Title: Arabidopsis thaliana Leucine-rich repeat (LRR) family protein (At3g20820)

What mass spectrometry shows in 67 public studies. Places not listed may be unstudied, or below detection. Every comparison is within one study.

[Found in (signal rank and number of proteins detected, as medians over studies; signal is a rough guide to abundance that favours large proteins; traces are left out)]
- leaf epidermis	#170 of 3700 (1 study)
- leaf trichomes	#98 of 940 (1 study)
- leaf epidermis (Arabidopsis thaliana with Fusarium graminearum)	#200 of 3600 (1 study)
- seed	#450 of 7800 (1 study)
- shoot	#340 of 3700 (5 studies, 170 to 740)
- rosette	#340 of 3100 (4 studies, 250 to 1300)
- leaf	#360 of 2100 (15 studies, middle half 310 to 600)
- whole plant	#580 of 4600 (5 studies, 330 to 2200)
- seedling	#570 of 3800 (19 studies, middle half 450 to 770)
- seedling (Arabidopsis thaliana with Actinacidiphila cocklensis)	#730 of 2400 (1 study)
- seedling (Arabidopsis thaliana with Actinacidiphila bryophytorum)	#820 of 2400 (1 study)
- embryo	#1300 of 1900 (1 study)
- dry seed	#1600 of 2800 (1 study)
- mature pollen	#2300 of 3700 (1 study)
- root	#4000 of 6600 (3 studies, 1800 to 4400)

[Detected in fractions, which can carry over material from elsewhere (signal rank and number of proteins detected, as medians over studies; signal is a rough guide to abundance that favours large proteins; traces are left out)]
- leaf, plasmodesmata	#5 of 150 (1 study)
- leaf nuclei, nuclear extract	#32 of 1600 (1 study)
- leaf apoplast, apoplastic fluid	#32 of 1400 (2 studies, 14 to 50)
- rosette, apoplast	#25 of 820 (1 study)
- leaf, cell wall	#45 of 2300 (1 study)
- inflorescence, nuclei-enriched extract	#110 of 3200 (1 study)
- leaf apoplast, apoplastic fluid (Arabidopsis thaliana with Albugo candida)	#95 of 2000 (1 study)
- leaf apoplast, apoplastic fluid (Arabidopsis thaliana with Albugo laibachii)	#140 of 2000 (1 study)
- seed, monosomes	#460 of 6300 (1 study)
- seed, polysomes	#520 of 5300 (1 study)
- leaf, membranes	#640 of 2600 (1 study)

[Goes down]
- rosette leaves of Arabidopsis thaliana Col-0 plants; combined high light and chilling stress (72 h) vs control conditions, in Col-0: 1.6x (n=3)
- leaves of 28-day-old Arabidopsis thaliana plants; pNHP1 line vs wild type: 1.9x (n=3)
- leaves of 28-day-old Arabidopsis thaliana plants; pNHP2 line vs wild type: 1.8x (n=3)
- seedlings of Arabidopsis thaliana Col-0; 150 mM NaCl for 2 days vs untreated, in Col-0: 2.3x (n=3)
- rof1 rof2 double mutant Arabidopsis thaliana seedlings vs wild-type Arabidopsis thaliana seedlings; rof1 rof2 double mutant vs wild type, both after heat acclimation at 37 °C: 2.2x (n=3)
- Arabidopsis thaliana Col-0 plants; carbon starvation vs control with carbon: 1.5x (n=4)
- Arabidopsis thaliana Col-0 plants; nitrogen starvation vs control with nitrogen: 5.2x (n=4)
- Arabidopsis thaliana plants; nitrogen starvation vs control with nitrogen, in atg5 knockout: 3.3x (n=4)
- Arabidopsis thaliana plants; nitrogen starvation vs control with nitrogen, in atg7 knockout: 4.2x (n=4); this study has 2 more such comparisons

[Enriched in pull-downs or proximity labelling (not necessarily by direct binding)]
- pull-downs from leaves of four-week-old Arabidopsis thaliana plants 24 h after inoculation with Pseudomonas syringae pv. maculicola ES4326; M1-linked tetraubiquitin pull-down vs monoubiquitin: 3x (n=3)
- anti-GFP immunoprecipitates from nuclei of stage 12-16 pistils of Arabidopsis thaliana; FUL-GFP pull-down vs control anti-GFP IP without FUL-GFP: quantified only in Pistil FUL-GFP IP (n=3)
- AtGRP7 RNA-bait pull-downs from nuclear protein extract of Arabidopsis thaliana seedlings vs empty-bead pull-downs from nuclear protein extract of Arabidopsis thaliana seedlings; AtGRP7 RNA bait pull-down vs empty beads: 2.7x (n=4)
- anti-GFP pull-downs from 7-day-old Arabidopsis thaliana seedlings expressing AP-3β-GFP vs anti-GFP pull-downs from 7-day-old Arabidopsis thaliana seedlings expressing GFP; AP-3β-GFP pull-down vs GFP alone: quantified only in AP-3β-GFP (n=2)
- streptavidin bead pull-downs of nucleoplasmic extracts from aerial parts of 14-day-old Arabidopsis thaliana Col-0 plants; pri-miR159a stem-loop RNA pull-down vs empty beads: 2.6x (n=4)